Toxoplasma gondii TGGT1_263060 – Proteasome/cyclosome repeat-containing protein

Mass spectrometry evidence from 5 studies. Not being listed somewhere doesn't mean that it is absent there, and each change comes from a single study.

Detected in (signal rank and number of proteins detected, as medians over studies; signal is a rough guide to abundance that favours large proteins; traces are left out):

• tachyzoites	#480 of 4400 (3 studies, 99 to 480)
• cultured cells	#600 of 2600 (1 study)

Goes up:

• cultured human cells | Toxoplasma gondii infection vs uninfected | quantified only in infected (n=6)